## Compounds identified in culture supernatant of the cyanobacterium Nodularia sphaerocarpa PCC 7804

Nodularia is a genus of filamentous, heterocyst-forming cyanobacteria, and some members produce the hepatotoxin nodularin. Cells grown in shaking flasks were separated by centrifugation. The medium was then extracted by solid-phase extraction and profiled by LC-MS/MS, with compounds named through spectral library matching.

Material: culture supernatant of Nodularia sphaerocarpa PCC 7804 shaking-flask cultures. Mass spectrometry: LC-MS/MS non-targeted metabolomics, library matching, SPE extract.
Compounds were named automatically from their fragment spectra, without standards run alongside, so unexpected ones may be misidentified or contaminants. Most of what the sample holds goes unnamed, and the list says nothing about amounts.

  Acetylagmatine
  Dihydroactinidiolide
  Loliolide
  Lumichrome
  N,N'-Diacetylputrescine
  N6-Threonylcarbamoyladenosine

Acetylagmatine and N,N'-diacetylputrescine are acetylated forms of amines made during arginine and polyamine metabolism. Cells commonly acetylate such amines before exporting them.